TOPORS E3 ubiquitin-protein ligase Topors in Macaca mulatta [A0A1D5R1G3]

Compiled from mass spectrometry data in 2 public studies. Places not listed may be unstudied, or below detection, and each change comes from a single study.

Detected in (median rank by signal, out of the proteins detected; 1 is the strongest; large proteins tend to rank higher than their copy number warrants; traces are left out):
* primary visual cortex [no. 670 of 1200 (1 study)]
* skin of back [no. 1400 of 5300 (1 study)]
* facial skin [no. 1800 of 3400 (1 study)]